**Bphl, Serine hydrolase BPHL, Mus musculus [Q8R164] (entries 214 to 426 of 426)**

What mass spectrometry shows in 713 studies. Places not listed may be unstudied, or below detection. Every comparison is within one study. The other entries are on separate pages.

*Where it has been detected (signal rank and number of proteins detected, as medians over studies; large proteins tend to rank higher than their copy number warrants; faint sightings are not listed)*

  J774A.1 cells; no. 2500 of 5900 (1 study)
  muscle-tendon junction; no. 1900 of 3400 (1 study)
  LLC cells; no. 2400 of 5500 (1 study)
  preCFU-E bone marrow progenitors; no. 2200 of 4400 (1 study)
  pericytes; no. 2400 of 5000 (1 study)
  skin fibroblasts; no. 2500 of 5400 (1 study)
  cancer-associated fibroblasts; no. 2500 of 5500 (1 study)
  saliva; no. 1800 of 2700 (1 study)
  MIN6 cells; no. 2600 of 5600 (2 studies, 1200 to 3900)
  cortical neurons; no. 2600 of 5500 (7 studies, 1700 to 3400)
  spleen T cells; no. 2000 of 3300 (1 study)
  Ba/F3 cells; no. 2500 of 5300 (2 studies, 2000 to 3100)
  tendon; no. 2100 of 3600 (1 study)
  ileum; no. 2800 of 6100 (1 study)
  B16 cells; no. 2700 of 5600 (1 study)
  N9 microglia; no. 2900 of 6300 (1 study)
  hippocampal graft (Homo sapiens with Mus musculus); no. 3200 of 7600 (1 study)
  GT1-7 cells; no. 2200 of 3700 (1 study)
  leukemia stem cells; no. 2900 of 6100 (2 studies, 2300 to 3600)
  bone marrow neutrophils; no. 2300 of 3700 (2 studies)
  Hepa 1-6 cells; no. 3000 of 6100 (2 studies, 2800 to 3100)
  NCU10K cells; no. 2300 of 3600 (1 study)
  tenocytes; no. 3000 of 6200 (1 study)
  osteoclasts; no. 2300 of 3500 (1 study)
  peritoneal exudate cells; no. 2700 of 4700 (1 study)
  lymph node T cells; no. 3200 of 7000 (1 study)
  activated B cells; no. 3400 of 7800 (2 studies, 3000 to 3800)
  intestinal crypts; no. 2500 of 4100 (1 study)
  muscle stem cells; no. 3100 of 5900 (2 studies, 1600 to 4600)
  somites; no. 3500 of 7500 (1 study)
  primary myoblasts; no. 2900 of 5000 (2 studies, 2800 to 2900)
  blood myeloid cells; no. 3200 of 6000 (1 study)
  CD8+ T cells; no. 3400 of 7000 (8 studies, middle half 2300 to 4300)
  anterior presomitic mesoderm; no. 3600 of 7500 (1 study)
  pancreatic cancer cells; no. 3500 of 7100 (1 study)
  Th2 cells; no. 3500 of 7200 (2 studies, 3200 to 3900)
  MH22a cells; no. 3300 of 6300 (1 study)
  mammary xenograft tumor (Homo sapiens with Mus musculus); no. 3800 of 8100 (1 study)
  MutuDC cells; no. 3400 of 6400 (1 study)
  lung adenocarcinoma cells; no. 3200 of 5500 (1 study)
  embryonic fibroblasts; no. 3600 of 6900 (12 studies, middle half 2300 to 3900)
  gastruloids; no. 3100 of 5000 (1 study)
  NIH-3T3 cells; no. 3600 of 6200 (4 studies, 2200 to 4200)
  posterior presomitic mesoderm; no. 3900 of 7400 (1 study)
  embryonic stem cells; no. 3900 of 7200 (6 studies, 1500 to 5400)
  activated CD4+ T cells; no. 3200 of 4800 (1 study)
  round spermatids; no. 4000 of 7000 (1 study)
  ML-1 cells; no. 4000 of 7000 (1 study)
  γδT17 cells; no. 3800 of 6100 (1 study)
  MEF cells; no. 3500 of 5100 (1 study)
  NSC-34 cells; no. 4100 of 6300 (1 study)
  head; no. 4000 of 5800 (1 study)
  spermatogonia; no. 5000 of 7300 (1 study)

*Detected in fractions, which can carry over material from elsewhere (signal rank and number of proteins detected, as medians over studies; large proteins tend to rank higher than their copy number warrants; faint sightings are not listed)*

  kidney, nuclear extract; no. 23 of 7200 (1 study)
  liver, nuclear extract; no. 50 of 6500 (1 study)
  liver, extracellular vesicles; no. 64 of 1400 (1 study)
  liver, cytoplasm; no. 180 of 6600 (1 study)
  kidney, mitochondria; no. 74 of 1100 (2 studies, 63 to 85)
  kidney tubular epithelial cells, mitochondria; no. 100 of 1400 (1 study)
  liver, mitochondria; no. 110 of 1600 (9 studies, middle half 86 to 150)
  bone marrow, membranes; no. 270 of 8500 (1 study)
  primary hepatocytes, insoluble fraction; no. 160 of 2200 (1 study)
  kidney, extracted fraction; no. 200 of 2300 (1 study)
  primary hepatocytes, culture medium; no. 280 of 2900 (1 study)
  brown adipose tissue, mitochondria; no. 220 of 1100 (6 studies, 190 to 290)
  brain, mitochondria; no. 350 of 2700 (2 studies, 340 to 370)
  heart, mitochondria; no. 220 of 1100 (8 studies, middle half 200 to 240)
  lung, nuclear extract; no. 590 of 7400 (1 study)
  skeletal muscle, mitochondria; no. 240 of 1000 (1 study)
  striatum, synaptic mitochondria; no. 260 of 1000 (1 study)
  liver, membranes; no. 480 of 3500 (1 study)
  striatum, synaptosomes; no. 800 of 7800 (1 study)
  gastrocnemius muscle, soluble fraction; no. 630 of 4300 (1 study)
  hippocampus, synaptosomes; no. 660 of 4800 (5 studies, 560 to 980)
  cerebral cortex, synaptoneurosomes; no. 720 of 5500 (2 studies, 520 to 920)
  heart, decellularized extracellular matrix; no. 500 of 2600 (1 study)
  brain microvessels, microvascular fragments; no. 930 of 9100 (1 study)
  brown adipocytes, mitochondria; no. 570 of 3200 (1 study)
  cerebral cortex, synaptosomes; no. 810 of 6400 (2 studies, 690 to 930)
  heart, membranes; no. 740 of 4900 (1 study)
  hepatocytes, culture medium; no. 400 of 1400 (1 study)
  mesothelial cells, membranes; no. 840 of 6000 (1 study)
  striatum, synaptic membranes; no. 640 of 3000 (1 study)
  synaptosomes; no. 570 of 2300 (2 studies, 480 to 670)
  hippocampus, P2 membrane fraction; no. 660 of 2900 (1 study)
  gonadal white adipocytes, culture medium; no. 1000 of 6900 (1 study)
  small intestinal epithelial cells, membranes; no. 1100 of 6400 (1 study)
  liver, post-nuclear supernatant; no. 1000 of 3800 (1 study)
  inferior colliculus, synaptosome-enriched P2 fraction; no. 1100 of 4700 (1 study)
  heart left ventricle, soluble fraction; no. 1100 of 3800 (1 study)
  brain and spinal cord, myelin; no. 1200 of 4400 (1 study)
  hippocampus, cytosol; no. 1700 of 7800 (1 study)
  cerebral cortex, cytosol; no. 2400 of 8200 (1 study)

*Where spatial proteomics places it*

  mitochondrion; cortical neurons, primary neurons, liver, E14TG2a cells, RAW264.7 cells

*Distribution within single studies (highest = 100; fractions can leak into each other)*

  kidney mitochondria 100, liver mitochondria 85, brown adipose tissue mitochondria 13, heart mitochondria 9
  left ventricle 100, right ventricle 94, left atrium 24, right atrium 21
  kidney 100, liver 71, cerebellum 41, lung 40, down to telencephalon 33
  kidney 100, liver 60, brain 24
  kidney 100, lung 11, thymus 1, spleen 1
  kidney 100, liver 69, brain 20
  kidney 100, liver 48, heart 47, brain 23, down to small intestine 6
  dorsal spinal cord 100, sciatic nerve 19, paw skin 17, dorsal root ganglion 16
  fractions of 4T1 cells: motile vesicles 100, blebbisomes 19, 2800 g pellet 13, large extracellular vesicles 3, down to small extracellular vesicles 1

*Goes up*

  trametinib plus nintedanib (3 days) vs untreated — secreted proteins in concentrated culture supernatant of mouse 9091 pancreatic cancer cells — 1.8-fold (n=3)
  trametinib plus nintedanib (7 days) vs untreated — secreted proteins in concentrated culture supernatant of mouse 9091 pancreatic cancer cells — 3.4-fold (n=3)
  angiotensin II infusion vs saline — aorta segments of adult male Ldlr-/- mice — 2-fold (n=48)
  rapamycin vs no rapamycin, both with anti-IgM + anti-CD40 + IL-4 — primary B cells from mouse lymph nodes, activated in culture — 2.4-fold (n=3)
  MYCi361 vs untreated, both activated — primary B cells from mouse lymph nodes — 1.5-fold (n=3)
  4 weeks vs 1 week of age — brain of C57BL/6J mice — 3.1-fold (n=9)
  Cstb knockout vs wild type — cerebellar synaptosomes of postnatal day 14 mice — 2.1-fold (n=5)
  CYLD-deficient vs wild-type, day 3 of reprogramming — mouse embryonic fibroblasts and early iPSC colonies during reprogramming with Yamanaka factors — 2-fold (n=3)
  50 nM rapamycin (40 h) vs DMSO in Ctu1 knockout cells — mouse EPP2 pancreatic cancer cells with doxycycline-induced Cas9 — 2-fold (n=5)
  50 nM rapamycin (40 h) vs DMSO in Elp3 knockout cells — mouse EPP2 pancreatic cancer cells with doxycycline-induced Cas9 — 1.8-fold (n=5)
  96 h vs 0 h — mouse embryonic stem cell-derived gastruloids — 1.8-fold (n=3)
  120 h vs 0 h — mouse embryonic stem cell-derived gastruloids — 2.2-fold (n=3)
  differentiated enterocyte-like state (Wnt inhibition with IWP-2) vs crypt-like state (Wnt stimulation with CHIR99021) — mini-gut organoids grown from mouse Lgr5+ intestinal stem cells in Matrigel — 2-fold (n=3)
  differentiated (Wnt inhibition, IWP-2) vs crypt-like (Wnt stimulation, CHIR99021) — mini-gut organoids grown in Matrigel from mouse Lgr5+ intestinal stem cells — 2.1-fold (n=3)
  4 weeks vs 1 week of age — kidney of C57BL/6J mice — 3.4-fold (n=10)
  NPLC0393 vs no NPLC0393, both with CCl4 — liver of male C57BL/6 mice — 1.5-fold (n=3)
  4 weeks vs 1 week of age — liver of C57BL/6J mice — 1.6-fold (n=10)
  bleomycin vs saline, in Vcan heterozygous mice — lung tissue of mice — 1.5-fold (n=3)
  24 h 2D culture of primary hepatocytes vs whole liver — primary hepatocytes isolated from liver of adult male C57BL/6NTac mice and 2D-cultured vs liver of adult male C57BL/6NTac mice — 2.1-fold (n=8)
  Mfn2 knockout vs control, at 8 weeks — YFP-high sorted Purkinje neurons of mice — 1.6-fold (n=3)
  early diplotene vs late pachytene spermatocytes — sorted male germ cells from mouse testis — 2-fold (n=3)
  cold (5 °C) vs thermoneutral (30 °C), 3 weeks — subcutaneous white adipose tissue of male C57BL/6J mice — 2-fold (n=5)
  human aromatase overexpression (AROM+) vs wild type — testis of 11-month-old male mice — 1.9-fold (n=3)
  Mov10l1 conditional knockout vs littermate control — testes of adult mice — 1.7-fold (n=5)
  5% protein vs 20% protein diet, both high-carbohydrate, wild type — white adipose tissue of mice — 1.9-fold (n=4)

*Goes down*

  Lactobacillus reuteri lysate vs untreated, day 8 of differentiation — 3T3-L1 adipocytes differentiated in culture — 1.7-fold (n=4)
  LPS + IL-4 stimulation vs naive — primary B cells from mouse lymph nodes, activated in culture — 2.2-fold (n=3)
  activated vs naive — primary B cells from mouse lymph nodes — 3.2-fold (n=3)
  LPS and IL-4 (24 h) vs naive — CD19+ B cells sorted from lymph nodes of adult C57BL/6 mice — 2.1-fold (n=3)
  anti-CD40 + IL-4 (40 h) vs naive — B cells purified from lymph nodes of adult C57BL/6 mice — 2.3-fold (n=3)
  anti-IgM (40 h) vs naive — B cells purified from lymph nodes of adult C57BL/6 mice — 2.6-fold (n=3)
  anti-IgM + anti-CD40 (40 h) vs naive — B cells purified from lymph nodes of adult C57BL/6 mice — 3.4-fold (n=3)
  anti-IgM + anti-CD40 + IL-4 (40 h) vs naive — B cells purified from lymph nodes of adult C57BL/6 mice — 3.3-fold (n=3)
  anti-IgM + IL-4 (40 h) vs naive — B cells purified from lymph nodes of adult C57BL/6 mice — 2.9-fold (n=3)
  CD3/CD28 stimulation for 48 h vs not stimulated, Foxk1 knockout — CD8+ T cells from wild-type mice — 3.6-fold (n=4)
  Citrobacter rodentium infection (14 days) vs uninfected, in epithelial Dhps-deleted mice — isolated colonic epithelial cells of mice — 2.2-fold (n=3)
  epithelial Dhps deletion vs floxed control, both infected with Citrobacter rodentium — isolated colonic epithelial cells of mice — 2-fold (n=3)
  wild-type C. rodentium-attached cells (6 dpi) vs uninfected — EpCAM+ colonic epithelial cells sorted from distal colon of C57BL/6 mice — 2.1-fold (n=3)
  CRM12 C. rodentium-attached cells (6 dpi) vs uninfected — EpCAM+ colonic epithelial cells sorted from distal colon of C57BL/6 mice — 1.7-fold (n=3)
  Usp30 knockout vs wild type, IL-2 maintained — in vitro activated cytotoxic T lymphocytes from mouse, maintained in IL-2 — 3.4-fold (n=4)
  Usp30 knockout vs wild type, both restimulated with anti-CD3 for 4.5 h — in vitro activated cytotoxic T lymphocytes from mouse, maintained in IL-2 — 2.1-fold (n=4)
  Usp30 knockout vs wild type, both restimulated with anti-CD3 for 4.5 h plus cycloheximide — in vitro activated cytotoxic T lymphocytes from mouse, maintained in IL-2 — 3-fold (n=4)
  serum/LIF steady state vs 2iL ground state — mouse E14Tg2a embryonic stem cells — 2-fold (n=3)
  2iL to serum/LIF for 1 day vs 2iL — mouse E14Tg2a embryonic stem cells — 1.9-fold (n=3)
  2iL to serum/LIF for 3 days vs 2iL — mouse E14Tg2a embryonic stem cells — 2.3-fold (n=3)
  2iL to serum/LIF for 7 days vs 2iL — mouse E14Tg2a embryonic stem cells — 1.6-fold (n=3)
  8 weeks high-fat diet vs 8 weeks regular chow — epididymal visceral white adipose tissue of mice — 2.6-fold (n=5)
  4 weeks high-fat diet then 4 weeks chow vs 8 weeks regular chow — epididymal visceral white adipose tissue of mice — 5.1-fold (n=5)
  medium from Atg7 knockout adipocytes vs medium from wild type adipocytes, both on high-fat diet — medium conditioned for 24 h by gonadal white adipose tissue adipocytes from high-fat-diet-fed mice — 1.7-fold (n=4)
  intermittent time-restricted feeding vs ad libitum feeding, in wild type — mitochondria isolated from hearts of mice — 1.8-fold (n=4)
  Bud23 knockout (Mck-Cre) vs Cre-negative littermate control — hearts of 26-day-old Bud23 fl/fl mice — 1.6-fold (n=3)
  heterozygous Chchd10 mutant knock-in vs wild type — heart tissue of mice — 1.3-fold (n=4)
  LPS (24 h) vs untreated, in wild type cells — immortalized adult-derived mouse microglial (IMG) cells — 1.9-fold (n=3)
  LPS (24 h) vs untreated, in Kdm5b knockout cells — immortalized adult-derived mouse microglial (IMG) cells — 1.8-fold (n=3)
  LPS (6 h) vs untreated — immortalized mouse macrophages (wild type) — 1.9-fold (n=3)
  LPS (24 h) vs untreated — immortalized mouse macrophages (wild type) — 1.6-fold (n=3)
  LPS (6 h) vs untreated, in MARCKS knockout cells — immortalized mouse macrophages with CRISPR MARCKS knockout — 1.7-fold (n=3)
  LPS (24 h) vs untreated, in MARCKS knockout cells — immortalized mouse macrophages with CRISPR MARCKS knockout — 2.1-fold (n=3)
  wild-type Citrobacter rodentium infection vs uninfected — intestinal epithelial cells isolated from the colon of mice — 1.6-fold (n=2)
  unilateral ureteral obstruction vs sham operation — kidney of adult mice — 8-fold (n=5)
  liver-specific Uox knockout vs control — kidney of mice with hepatocyte-specific Uox deletion and control mice — 1.6-fold (n=6)
  DEN-induced tumor vs nontumor tissue of DEN-treated mice — mitochondria isolated from liver of adult C3H/HeJ mice — 1.6-fold (n=9)
  Apc/Smad4 intestinal cancer cachexia vs wild-type littermates, females — liver of C57BL/6N-background mice — 1.4-fold (n=2)
  Apc/Smad4 intestinal cancer cachexia vs wild-type littermates, males — liver of C57BL/6N-background mice — 1.4-fold (n=2)
  SEKI melanoma xenograft cachexia vs tumour-free controls, females — liver of BALB/c nude mice — 1.4-fold (n=2)
  Fbxl4 knockout vs wild type — liver of 1-year-old mice — 1.7-fold (n=3)
  CCl4 vs olive oil control — liver of male C57BL/6 mice — 1.7-fold (n=3)
  MYC-driven hepatocellular carcinoma (MYC on) vs normal liver (MYC off) — liver of LAP-tTA/tetO-MYC mice — 3.8-fold (n=9)
  hepatocyte Tsc1 knockout with RagA GTP vs wild type — livers of adult female mice after 24 h fasting — 1.8-fold (n=4)
  hepatocyte-specific Atg7 knockout vs control — cytoplasmic fraction of livers from 3-month-old C57BL/6 mice — 1.6-fold
  IL-4 vs untreated — cultured primary mouse mast cells — 1.7-fold (n=4)
  IL-4 and IL-33 vs untreated — cultured primary mouse mast cells — 1.7-fold (n=4)
  low arginine vs normal arginine medium, both with GCN2iB — mouse MBEC4 brain microvascular endothelial cells — 1.5-fold (n=3)
  monocytic MDSC vs TAM — purified monocytic myeloid-derived suppressor cells differentiated ex vivo from bone marrow of C57BL/6 mice vs ex vivo differentiated bone marrow-derived myeloid cells of C57BL/6 mice cultured in B16F0-MCSF conditioned medium — 11-fold (n=3)
  24 h activation with anti-CD3/CD28 vs resting, young mice — naive CD4+ T cells purified from spleens of mice — 2.8-fold (n=3)
  Pkp2 conditional knockout vs control — right ventricle of mice — 1.5-fold (n=5)
  imiquimod with vehicle gel vs vehicle gel only — back skin of adult mice — 1.5-fold (n=6)
  activated (CD11a-positive) vs control (CD11a-negative) CD4+ T cells, in P2rx7 knockout mice — flow-sorted splenic CD4+ T cells from Plasmodium chabaudi-infected mice at day 6 of infection — quantified only in P2rx7-/- control (n=3)

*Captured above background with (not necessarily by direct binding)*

  Twinkle-K320E-APEX2 vs empty vector — APEX2 proximity-labelling streptavidin pull-downs from mouse C2C12 myoblasts — quantified only in K320E-APEX2 (n=3)
  SSBP1 antibody vs PABPC1 antibody — antibody-guided proximity-labeling pull-downs from mouse RAW264.7 macrophage cells — 3.3-fold (n=3)

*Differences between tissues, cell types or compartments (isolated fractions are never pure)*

  MoVes vs small EVs — extracellular vesicles from mouse 4T1 breast cancer cells — 100-fold higher (n=3)
  MoVes vs large EVs — extracellular vesicles from mouse 4T1 breast cancer cells — 27-fold higher (n=3)
  pericentric heterochromatin vs whole nuclei, brain — Mus musculus brain — quantified only in brain nuclei (n=3)
  brain capillary fraction vs whole brain lysate — Mus musculus — 1.6-fold higher (n=4)
  cerebellum vs hippocampus, males — Mus musculus synaptic membranes — 2.1-fold higher (n=4)
  GFP-positive interneurons vs GFP-negative cells, both sham — Mus musculus — 1.8-fold lower (n=6)
  dorsal spinal cord vs dorsal root ganglia — Mus musculus — 6.1-fold higher (n=6)
  kidney vs brain — Mus musculus — 4-fold higher (n=2)
  kidney vs brain — Mus musculus — 5-fold higher (n=2)
  kidney vs liver, ZT4 — Mus musculus nuclear extract — 1.6-fold higher (n=3)
  kidney vs liver, ZT7 — Mus musculus nuclear extract — 1.6-fold higher (n=3)
  abscess vs cortex, 4 days post infection — Mus musculus — 5.2-fold lower (n=3)
  left atrium vs left ventricle — heart tissue of mice — 4.1-fold lower (n=3)
  liver vs heart — Mus musculus mitochondria — 9-fold higher (n=5)
  liver vs kidney — Mus musculus — 1.4-fold lower (n=4)
  liver vs brain — Mus musculus — 2.4-fold higher (n=2)
  pericentric heterochromatin vs whole nuclei, liver — Mus musculus liver — quantified only in liver nuclei (n=3)
  liver vs brain — Mus musculus — 3.4-fold higher (n=2)
  lung vs kidney — Mus musculus — 11-fold lower (n=3)
  lung vs liver — Mus musculus membranes — 38-fold lower (n=3)
  lung vs liver, ZT7 — Mus musculus nuclear extract — 6.8-fold lower (n=3)
  lung vs liver, ZT10 — Mus musculus nuclear extract — 17-fold lower (n=3)
  mesangial cells vs endothelial cells — Mus musculus — 1.7-fold higher (n=5)
  nucleus vs whole cell input — mouse neural stem cells — 1.6-fold lower (n=4)
  sorted mast cells vs total peritoneal exudate cells — Mus musculus — 1.8-fold higher (n=6)
  pDC vs cDC1 — Mus musculus — 1.7-fold higher (n=4)
  outer nuclear layer vs photoreceptor segments, in control mice — Mus musculus — 3.4-fold lower (n=6)
  right atrium vs right ventricle — heart tissue of mice — 4-fold lower (n=3)
  epithelial cell-enriched fraction vs whole jejunum tissue — Mus musculus — 1.6-fold higher (n=9)
  thymus vs spleen — Mus musculus — 2-fold higher (n=3)